Title: Neurospora crassa Aminotransferase (NCU03500) [F5HES1]

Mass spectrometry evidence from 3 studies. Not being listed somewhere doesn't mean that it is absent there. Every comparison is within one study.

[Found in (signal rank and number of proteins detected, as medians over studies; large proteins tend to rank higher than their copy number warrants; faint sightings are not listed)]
cultured cells [rank 660 of 3200 (2 studies, 320 to 1000)]
mycelium [rank 710 of 3600 (1 study)]
conidia [rank 1300 of 3600 (1 study)]